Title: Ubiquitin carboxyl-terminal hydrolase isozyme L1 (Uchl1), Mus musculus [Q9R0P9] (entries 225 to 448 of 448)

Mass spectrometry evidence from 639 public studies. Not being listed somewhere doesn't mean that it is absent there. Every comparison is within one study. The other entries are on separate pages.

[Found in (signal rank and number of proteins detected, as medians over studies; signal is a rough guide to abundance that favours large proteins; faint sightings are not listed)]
B cells — no. 4200 of 6800 (2 studies, 3600 to 4700)
kidney tubules — no. 4300 of 6600 (1 study)
tenocytes — no. 4200 of 6200 (1 study)
blood progenitor cells — no. 5600 of 8300 (1 study)

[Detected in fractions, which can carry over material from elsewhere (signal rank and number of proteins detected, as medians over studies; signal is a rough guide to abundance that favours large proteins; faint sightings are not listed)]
cortical neuron neurites, neurites — no. 11 of 4500 (1 study)
cortical neuron soma, soma — no. 15 of 5800 (1 study)
cerebral cortex, cytosol — no. 31 of 8200 (1 study)
hippocampus, cytosol — no. 36 of 7800 (1 study)
Neuro-2a cells, soluble fraction — no. 26 of 1300 (1 study)
hippocampus, soluble fraction — no. 35 of 1500 (1 study)
inferior colliculus, synaptosome-enriched P2 fraction — no. 69 of 4700 (1 study)
brain, synaptoneurosomes — no. 85 of 4300 (1 study)
primary neurons, culture medium — no. 34 of 470 (1 study)
frontal cortex, synaptosomes — no. 88 of 3000 (1 study)
cortical neurons, axons — no. 58 of 1100 (1 study)
astrocytes, culture medium — no. 120 of 3400 (1 study)
striatum, synaptic membranes — no. 100 of 2400 (1 study)
striatum, synaptosomes — no. 190 of 7800 (1 study)
cortical cultures, culture medium (Mus musculus with Human alphaherpesvirus 1) — no. 120 of 2600 (1 study)
brain microvessels, microvascular fragments — no. 230 of 9100 (1 study)
sciatic nerve, myelin — no. 77 of 1000 (1 study)
hippocampus, synaptosomes — no. 170 of 3900 (6 studies, 87 to 390)
brain, extracellular vesicles — no. 99 of 1300 (5 studies, 60 to 410)
cerebral cortex, synaptosomes — no. 220 of 6400 (2 studies, 78 to 370)
cortical cultures, culture medium — no. 140 of 2500 (1 study)
synaptosomes — no. 160 of 2300 (2 studies, 110 to 200)
striatum, extracellular vesicles — no. 94 of 790 (1 study)
brain, mitochondria — no. 160 of 2400 (3 studies, 140 to 490)
brain, peptide fraction (molecular weight cut-off filtrate) — no. 86 of 630 (1 study)
lens, cytoskeleton — no. 49 of 200 (1 study)
brain, amyloid plaques — no. 88 of 610 (1 study)
lens, membranes — no. 65 of 330 (1 study)
brain, synaptosomes — no. 160 of 1800 (1 study)
cerebral cortex, synaptoneurosomes — no. 280 of 5500 (2 studies, 190 to 360)
striatum synaptosomes, synaptosomes — no. 190 of 2500 (1 study)
brain, synaptic vesicles — no. 230 of 3100 (1 study)
hippocampus, P2 membrane fraction — no. 230 of 2900 (1 study)
testis, 80S ribosomes — no. 160 of 1400 (1 study)
striatum, synaptic mitochondria — no. 140 of 1000 (1 study)
cerebellar neurons, axons — no. 150 of 1100 (1 study)
hippocampus, synaptic membranes — no. 240 of 2900 (1 study)
brain and spinal cord, myelin — no. 300 of 4400 (1 study)
embryonic stem cells, nucleus — no. 310 of 4200 (1 study)
iKras PDAC cells, OOPS organic phase — no. 250 of 2600 (1 study)
prefrontal cortex, synaptic membranes — no. 280 of 3100 (1 study)
hippocampus, FACS-sorted mossy fiber synaptosomes — no. 280 of 2400 (1 study)
spinal cord, insoluble fraction — no. 370 of 3800 (1 study)
bone marrow neutrophils, neutrophil extracellular traps (Mus musculus with SFTS virus) — no. 430 of 4200 (1 study)
striatum, crude synaptosomes — no. 200 of 830 (1 study)
TKE2 cells, extracellular vesicles — no. 230 of 1200 (1 study)
MIN6 cells, culture medium — no. 230 of 1100 (1 study)
T-cell blasts, exosomes — no. 430 of 3100 (1 study)
cerebellum, synaptic membranes — no. 430 of 3000 (1 study)
T-cell blasts, T-cell immunological synaptosomes — no. 490 of 3300 (1 study)
stem cells, chromatin — no. 560 of 4300 (1 study)
cortical neurons, membranes — no. 400 of 1900 (1 study)
urinary bladder, integral membranes — no. 400 of 1800 (1 study)
brain, myelin — no. 410 of 1600 (1 study)
tail tendon, soluble fraction — no. 530 of 2600 (1 study)
embryonic stem cells, cytosol — no. 620 of 3300 (1 study)
forebrain, integral membranes — no. 480 of 1900 (1 study)
retina, membranes — no. 720 of 4200 (1 study)
embryonic fibroblasts, cytoplasm — no. 510 of 2000 (1 study)
pancreatic cancer cells, culture medium — no. 610 of 2800 (1 study)
iKras PDAC cells, RNA-bound proteins (OOPS interface) — no. 550 of 2200 (1 study)
brain, nucleus — no. 660 of 3100 (1 study)
brain, membranes — no. 740 of 3700 (4 studies, 100 to 890)
embryonic stem cells, chromatin — no. 1400 of 7900 (1 study)
hepatic stellate cells, membranes — no. 1000 of 3900 (1 study)
cancer-associated fibroblasts, culture medium — no. 970 of 3400 (1 study)
primary myoblasts, cytoplasm — no. 1100 of 3800 (1 study)
gonadal white adipocytes, culture medium — no. 1500 of 6900 (1 study)
early differentiated embryonic stem cells, chromatin — no. 1300 of 4200 (1 study)
bone marrow, cytoplasm — no. 1800 of 7300 (1 study)
kidney, nuclear extract — no. 1900 of 7200 (1 study)

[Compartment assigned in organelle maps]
cytosol — E14TG2a cells

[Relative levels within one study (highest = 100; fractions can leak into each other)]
8-cell embryo 100, 4-cell embryo 99, germinal vesicle oocytes 89, 1-cell embryo 77, down to blastocyst 26
left ventricle 100, right ventricle 92, right atrium 61, left atrium 49
telencephalon 100, cerebellum 52, kidney 31, skeletal muscle 28, down to spleen 22
brain 100, kidney 6, liver 3
spleen 100, thymus 24
late 2-cell embryo 100, 4-cell embryo 90, morula 80, late 1-cell embryo 79, down to blastocyst 22
muscle-tendon junction 100, skeletal muscle 94, tendon 36
brain 100, kidney 8, liver 8
brain 100, large intestine 9, subcutaneous white adipose tissue 9, heart 5, down to bone marrow 1
sciatic nerve 100, dorsal spinal cord 68, dorsal root ganglion 48, paw skin 4
fractions of neural stem cells: cytosol 100, whole 50, nucleus 5
posterior presomitic mesoderm 100, anterior presomitic mesoderm 57, somites 45
frontal cortex 100, striatum 98, tectum 95, septum 85, down to cerebellum 47

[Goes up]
trametinib plus nintedanib (3 days) vs untreated — secreted proteins in concentrated culture supernatant of mouse 9091 pancreatic cancer cells — 3.1-fold (n=3)
trametinib plus nintedanib (7 days) vs untreated — secreted proteins in concentrated culture supernatant of mouse 9091 pancreatic cancer cells — 3.3-fold (n=3)
Compound 27 Elovl1 inhibitor (5 days) vs vehicle — cytoplasmic fraction of bone marrow cells from INR leukemic mice co-cultured with bone marrow endothelial cells — 1.5-fold (n=3)
CD3/CD28 activation for 24 h vs non-stimulated, empty vector — primary CD4+ T cells from mice transduced with an empty vector — 1.5-fold (n=4)
CD3/CD28 activation for 48 h vs non-stimulated, empty vector — primary CD4+ T cells from mice transduced with an empty vector — 2.7-fold (n=4)
Dot1l knockout vs wild type — mouse CD8 T cells activated and expanded in culture for 8 days — 2.5-fold (n=4)
SGC-0946 vs DMSO — mouse CD8 T cells activated and expanded in culture for 8 days — 3.4-fold (n=4)
CD3/CD28 stimulation for 48 h vs not stimulated, Foxk1 knockout — CD8+ T cells from wild-type mice — 3.7-fold (n=4)
neonatal vs normal-hearing adult — cochleae of male BALB/c mice vs cochleae of adult male BALB/c mice — 1.6-fold (n=3)
Beng50 vs untreated, wild-type cells — cultured mouse cells with wild-type ZNG1 — 1.5-fold (n=4)
day 3 vs day 0 of reprogramming, wild-type — mouse embryonic fibroblasts and early iPSC colonies during reprogramming with Yamanaka factors — 7.3-fold (n=3)
day 3 vs day 0 of reprogramming, CYLD-deficient — mouse embryonic fibroblasts and early iPSC colonies during reprogramming with Yamanaka factors — 2.8-fold (n=3)
Lonp1 siRNA knockdown (48 h) vs non-targeting siRNA — immortalized mouse embryonic fibroblasts — 1.6-fold (n=3)
24 h of epiblast-like cell induction vs untreated — mouse embryonic stem cells (E14TG2a) differentiated towards epiblast-like cells — 1.6-fold (n=4)
48 h of epiblast-like cell induction vs untreated — mouse embryonic stem cells (E14TG2a) differentiated towards epiblast-like cells — 2.1-fold (n=4)
72 h of epiblast-like cell induction vs untreated — mouse embryonic stem cells (E14TG2a) differentiated towards epiblast-like cells — 2.1-fold (n=4)
serum/LIF steady state vs 2iL ground state — mouse E14Tg2a embryonic stem cells — 2.1-fold (n=3)
epiblast-like stem cells (72 h) vs 2iL ground state — mouse E14Tg2a embryonic stem cells — 2.4-fold (n=3)
2iL to serum/LIF for 3 days vs 2iL — mouse E14Tg2a embryonic stem cells — 1.8-fold (n=3)
2iL to serum/LIF for 7 days vs 2iL — mouse E14Tg2a embryonic stem cells — 2.7-fold (n=3); this study has 2 more such comparisons
Lsd1 knockout vs wild type — mouse CCE embryonic stem cells — 1.6-fold (n=4)
epiblast-like cells (48 h differentiation) vs naive embryonic stem cells, both wild type — epiblast-like cells differentiated for 48 h from mouse J1 embryonic stem cells vs naive mouse J1 embryonic stem cells cultured in 2i/LIF — 1.5-fold (n=3)
50 nM rapamycin (40 h) vs DMSO in Ctu1 knockout cells — mouse EPP2 pancreatic cancer cells with doxycycline-induced Cas9 — 1.7-fold (n=5)
50 nM rapamycin (40 h) vs DMSO in Elp3 knockout cells — mouse EPP2 pancreatic cancer cells with doxycycline-induced Cas9 — 1.7-fold (n=5)
COX10 knockout vs wild type — gastrocnemius muscle of adult male mice — 1.8-fold (n=3)
medium from Atg7 knockout adipocytes vs medium from wild type adipocytes, both on high-fat diet — medium conditioned for 24 h by gonadal white adipose tissue adipocytes from high-fat-diet-fed mice — 6-fold (n=4)
Bud23 knockout (Mck-Cre) vs Cre-negative littermate control — hearts of 26-day-old Bud23 fl/fl mice — 2.4-fold (n=3)
heterozygous Chchd10 mutant knock-in vs wild type — heart tissue of mice — 1.7-fold (n=4)
Barth syndrome model vs wild type, both given solvent — heart tissue of mice — 6.6-fold (n=3)
AAV wild-type Rbm20 vs PBS, in wild-type mice — hearts of mice — 2-fold (n=4)
LPS (24 h) vs untreated, in wild type cells — immortalized adult-derived mouse microglial (IMG) cells — 2.2-fold (n=3)
LPS (24 h) vs untreated, in Kdm5b knockout cells — immortalized adult-derived mouse microglial (IMG) cells — 2.5-fold (n=3)
extracellular Kdo2-lipid A (1 ng/mL, 24 h) vs untreated — immortalized bone-marrow-derived macrophages from mice — 3.1-fold (n=3)
transfected Kdo2-lipid A (1 ng/mL, 24 h) vs untreated — immortalized bone-marrow-derived macrophages from mice — 2.6-fold (n=3)
Pam3CSK4 priming then transfected Kdo2-lipid A vs untreated — immortalized bone-marrow-derived macrophages from mice — 3.8-fold (n=3)
Pam3CSK4 priming then transfected lipid IVa vs untreated — immortalized bone-marrow-derived macrophages from mice — 3.8-fold (n=3)
high-fat diet-induced obesity vs chow-fed control — inguinal white adipose tissue of adult male C57BL/6J mice — 2.1-fold (n=5)
Foxn1 overexpression vs GFP control, both in normoxia — cultured mouse keratinocytes co-cultured with dermal fibroblasts — 2.2-fold
postnatal day 1 vs embryonic day 15.5, wild type — whole lenses of postnatal day 1 C57BL/6J mice vs whole lenses of embryonic day 15.5 C57BL/6J mice — 1.8-fold (n=3)
postnatal day 30 vs postnatal day 1, wild type — whole lenses of postnatal day 30 C57BL/6J mice vs whole lenses of postnatal day 1 C57BL/6J mice — 2.7-fold (n=3)
Slc6a6 (TauT) knockout vs wild type — Lin-negative leukemia stem cells sorted from spleens of leukemic mice — 4.2-fold (n=5)
32 °C vs 37 °C, both in 350 mOsm/l medium — quiescent primary lung fibroblasts from mice, grown to confluence in culture — 1.4-fold (n=2)
Ndufs4 knockout vs non-targeting control — allograft tumors of mouse melanoma cells grown in C57BL/6 mice — 5.9-fold (n=4)
E15.5 vs E14 — neocortex lysate of CD-1 mice — 2-fold (n=3)
postnatal day 5 vs day 2 — oocytes isolated from mouse ovaries — 3.6-fold (n=6)
postnatal day 10 vs day 5 — oocytes isolated from mouse ovaries — 1.6-fold (n=6)
Pkp2 conditional knockout vs control — right ventricle of mice — 1.6-fold (n=5)
chronic hypoxia vs standard chow diet (normoxia) — right ventricle of adult mice — 1.9-fold (n=4)
14-week-old vs 4-week-old females — sciatic nerve of C57BL/6J mice — 2-fold (n=3)
CAG-TFAM overexpression vs control — skeletal muscle of C57BL/6N mice — 3-fold (n=4)
hypergravity (3 g) vs normal gravity (1 g) — soleus muscle of adult male C57BL/6J mice — 2.6-fold (n=5)
retinoic acid (36 h) vs untreated — in vitro cultured undifferentiated spermatogonia from mouse testis — 1.4-fold (n=3)
4 weeks vs 1 week of age — spleen of C57BL/6J mice — 2.6-fold (n=10)
smooth muscle-specific LRP1 knockout vs wild type — superior mesenteric artery of 14-week-old mice — 2.5-fold (n=4)
pathogenic Th2 (TSLP + anti-GITR) vs classical Th2 polarisation, in HDAC1 knockout cells — in vitro polarised CD4+ T cells from spleen and lymph nodes of mice — 1.5-fold (n=4)

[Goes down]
Myc knockout vs control — splenic follicular B cells from mice, sorted and activated in culture with anti-IgM and IL-4 for 24 h — 1.9-fold (n=3)
high-fat diet vs regular chow diet, 6 months — aorta of Ldlr-deficient mice — 1.5-fold (n=4)
LPS and IL-4 (24 h) vs naive — CD19+ B cells sorted from lymph nodes of adult C57BL/6 mice — 1.6-fold (n=3)
TLR9 ligand added vs none, in wild-type B cells stimulated with anti-IgM and anti-CD40 — splenic CD23+ B cells from mice, purified and stimulated in vitro — 1.3-fold (n=4)
TLR9 ligand added vs none, in Rock1 knockout B cells stimulated with anti-IgM and anti-CD40 — splenic CD23+ B cells from mice, purified and stimulated in vitro — 1.4-fold (n=4)
anti-IgM (40 h) vs naive — B cells purified from lymph nodes of adult C57BL/6 mice — 2.1-fold (n=3)
anti-IgM + anti-CD40 (40 h) vs naive — B cells purified from lymph nodes of adult C57BL/6 mice — 2.3-fold (n=3)
blastocyst vs full-grown oocyte — blastocysts from C57BL/6J female x PWK/PhJ male mice, cultured in vitro from 8-cell embryos vs full-grown oocytes of C57BL/6J female mice — 3.5-fold (n=2)
mTOR inhibitor (5 days) vs normal E4.5 — single pre-implantation mouse embryos — 4.2-fold (n=4)
Fa2h knockout vs wild type, at 13 months of age — myelin purified from brains of mice — 1.6-fold (n=3)
3 months vs 1 month old, wild type — crude synaptic vesicle fraction from brains of mice — 2.3-fold (n=3)
Zbed6 knockout vs wild type — C2C12 mouse myoblast cells — 4.6-fold
FOXK1 overexpression vs empty vector, both activated with CD3/CD28 for 48 h — primary CD4+ T cells from mice transduced with a Foxk1 vector vs primary CD4+ T cells from mice transduced with an empty vector — 2.3-fold (n=4)
EGF + bFGF vs bFGF alone (10-day culture) — astrocytes cultured from postnatal cerebral cortex of C57BL/6J mice — 1.6-fold (n=4)
ZNG1 mutant vs wild type, both with Beng50 — cultured mouse cells with mutant ZNG1 vs cultured mouse cells with wild-type ZNG1 — 1.8-fold (n=4)
CYLD-deficient vs wild-type, day 3 of reprogramming — mouse embryonic fibroblasts and early iPSC colonies during reprogramming with Yamanaka factors — 3.8-fold (n=3)
CYLD-deficient vs wild-type, day 4 of reprogramming — mouse embryonic fibroblasts and early iPSC colonies during reprogramming with Yamanaka factors — 4.3-fold (n=3)
NOD vs B6 strain background — mouse embryonic stem cell lines cultured in 2i medium without feeders — 1.6-fold (n=9)
2i + LIF medium vs serum + LIF medium — chromatin purified by SPACE from 46C mouse embryonic stem cells — 3.2-fold (n=2)
2i + LIF medium vs serum + LIF medium — 46C mouse embryonic stem cells — 1.8-fold (n=2)
wild-type LSD1 rescue vs Lsd1 knockout — mouse CCE embryonic stem cells — 1.7-fold (n=4)
96 h vs 0 h — mouse embryonic stem cell-derived gastruloids — 1.6-fold (n=3)
120 h vs 0 h — mouse embryonic stem cell-derived gastruloids — 1.7-fold (n=3)
72 h vs 0 h — mouse embryonic stem cell-derived gastruloids — 1.7-fold (n=3)
Kras G12D induction (doxycycline 24 h) vs uninduced — RNA-crosslinked protein interface fraction (OOPS) of mouse iKras pancreatic ductal adenocarcinoma cells — 1.8-fold (n=6)
Kdm5b knockout pool vs wild type — immortalized adult-derived mouse microglial (IMG) cells — 2-fold (n=3)
Kdm5b knockout pool vs wild type, both untreated — immortalized adult-derived mouse microglial (IMG) cells — 2.2-fold (n=3)
Kdm5b knockout pool vs wild type, both with 50 mM ethanol for 24 h — immortalized adult-derived mouse microglial (IMG) cells — 2-fold (n=3)
Kdm5b knockout pool vs wild type, both with interleukin-4 for 24 h — immortalized adult-derived mouse microglial (IMG) cells — 2-fold (n=3)
Kdm5b knockout pool vs wild type, both with LPS for 24 h — immortalized adult-derived mouse microglial (IMG) cells — 1.9-fold (n=3)
extracellular lipid IVa vs extracellular Kdo2-lipid A (1 ng/mL, 24 h) — immortalized bone-marrow-derived macrophages from mice — 2-fold (n=3)
wild-type Citrobacter rodentium infection vs uninfected — intestinal epithelial cells isolated from the colon of mice — 2.4-fold (n=2)
4 weeks vs 1 week of age — kidney of C57BL/6J mice — 2.5-fold (n=10)
4F mini-oocytes (day 21) vs in vivo fully grown oocytes — oocyte-like cells (mini-oocytes) induced in culture from mouse embryonic stem cells vs fully grown oocytes collected from ovaries of mice — 4.2-fold (n=3)
8F mini-oocytes (day 21) vs in vivo fully grown oocytes — oocyte-like cells (mini-oocytes) induced in culture from mouse embryonic stem cells vs fully grown oocytes collected from ovaries of mice — 2.2-fold (n=3)
monocytic MDSC vs TAM — purified monocytic myeloid-derived suppressor cells differentiated ex vivo from bone marrow of C57BL/6 mice vs ex vivo differentiated bone marrow-derived myeloid cells of C57BL/6 mice cultured in B16F0-MCSF conditioned medium — 17-fold (n=3)
24 h 2D culture of primary hepatocytes vs whole liver — primary hepatocytes isolated from liver of adult male C57BL/6NTac mice and 2D-cultured vs liver of adult male C57BL/6NTac mice — quantified only in Liver (n=8)

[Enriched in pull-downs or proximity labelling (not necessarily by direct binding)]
TBK1 pull-down vs GFP alone — affinity pull-downs from cultured mouse cells — 2.3-fold (n=8)
TUBA4A pull-down vs GFP alone — affinity pull-downs from cultured mouse cells — 3-fold (n=8)
BirA*-LSD1 pull-down vs BirA*-NLS, retinoic acid for 66 h — streptavidin pull-downs from mouse embryonic stem cells stably expressing BirA* fusion proteins — 2.2-fold (n=4)
BMAL1 pull-down vs control IgG — anti-BMAL1, anti-CLOCK and control IgG chromatin pull-downs from crosslinked nuclear extracts of kidney of adult C57BL/6N mice — quantified only in Kidney BMAL1 (n=4)
BMAL1 pull-down vs control IgG — anti-BMAL1, anti-CLOCK and control IgG chromatin pull-downs from crosslinked nuclear extracts of liver of adult C57BL/6N mice — quantified only in Liver BMAL1 (n=4)
BMAL1 pull-down vs control IgG — anti-BMAL1, anti-CLOCK and control IgG chromatin pull-downs from crosslinked nuclear extracts of lung of adult C57BL/6N mice — quantified only in Lung BMAL1 (n=4)
APEX2 labeling vs APEX2-negative control — streptavidin pull-downs from medial forebrain bundle of adult mice with APEX2 expressed in dopaminergic neurons — 2.4-fold (n=4)
APEX2-CCNF biotinylation with biotin-phenol vs without biotin-phenol — streptavidin pull-downs from mouse N2a cells stably expressing myc-APEX2-CCNF — 11-fold (n=3)
APEX2 labeling vs APEX2-negative control — streptavidin pull-downs from striatum of adult mice with APEX2 expressed in dopaminergic neurons — 8.9-fold (n=4)

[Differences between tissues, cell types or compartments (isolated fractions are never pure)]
MDVs vs parental mitochondria, PINK1 wild-type — Mus musculus brain — 13-fold lower (n=3)
MDVs vs parental mitochondria, PINK1 knockout — Mus musculus brain — 10-fold lower (n=3)
brain capillary fraction vs whole brain lysate — Mus musculus — 9-fold lower (n=4)
isolated brain endothelial cells vs full brain tissue — Mus musculus — 11-fold lower (n=4)
cerebellum vs hippocampus, males — Mus musculus synaptic membranes — 1.7-fold lower (n=4)
cerebellum vs frontal cortex — Mus musculus — 2-fold lower (n=8)
GFP-positive interneurons vs GFP-negative cells, both from sham mice — Mus musculus — 4.3-fold higher (n=6)
GFP-positive interneurons vs GFP-negative cells, both sham — Mus musculus — 2.1-fold higher (n=6)
RFP-positive vs reporter-negative cells — FACS-sorted cells from mouse embryonic stem cell-derived gastruloids — 1.7-fold lower (n=3)
kidney vs brain — Mus musculus — 18-fold lower (n=2)
kidney vs brain — Mus musculus — 13-fold lower (n=2)
kidney vs liver, ZT4 — Mus musculus nuclear extract — quantified only in Kidney ZT4 (n=3)
kidney vs liver, ZT10 — Mus musculus nuclear extract — 6.4-fold higher (n=3)
left atrium vs left ventricle — heart tissue of mice — 1.8-fold lower (n=3)
liver vs brain — Mus musculus — 29-fold lower (n=2)
liver vs brain — Mus musculus — 13-fold lower (n=2)
lung vs liver, ZT10 — Mus musculus nuclear extract — 6-fold higher (n=3)
nucleus vs whole cell input — mouse neural stem cells — 10-fold lower (n=4)
nucleus vs cytosol — mouse neural stem cells — 21-fold lower (n=4)
pDC vs cDC2 — Mus musculus — 9.8-fold higher (n=4)
podocytes vs endothelial cells — Mus musculus — quantified only in endothelial (n=5)
outer nuclear layer vs photoreceptor segments, in control mice — Mus musculus — 3.3-fold higher (n=6)
right atrium vs right ventricle — heart tissue of mice — 1.5-fold lower (n=3)
epithelial cell-enriched fraction vs whole jejunum tissue — Mus musculus — 3.8-fold lower (n=9)
TIS vs parental cell lysate — Mus musculus T-cell blasts — 3-fold higher (n=3)
exosomes vs parental cell lysate — Mus musculus T-cell blasts — 23-fold higher (n=3)
TIS vs parental cell lysate — Mus musculus T-cell blasts — 10-fold higher (n=3)
exosomes vs parental cell lysate — Mus musculus T-cell blasts — 1.8-fold higher (n=3)
telencephalon vs cerebellum — Mus musculus — 1.9-fold higher (n=4)
tendon vs central muscle — soleus muscle of mice, dissected into parts — 2.6-fold lower (n=4)
tendon vs muscle-tendon junction — soleus muscle of mice, dissected into parts — 3-fold lower (n=4)
thymus vs spleen — Mus musculus — 4.8-fold lower (n=3)

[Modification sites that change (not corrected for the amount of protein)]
K4 ubiquitylation (GlyGly on lysine) (Q9R0P9): MuRF1 overexpression vs empty vector control — tibialis anterior muscle of adult C57BL/6 mice electroporated with plasmid — quantified only in MuRF1 overexpression (n=4)
S76 phosphorylation (Q9R0P9): pilocarpine-induced status epilepticus vs mock treatment, both 24 h after, diazepam given to both — hippocampus of adult male C57BL/6N mice — 1.4-fold higher (n=4)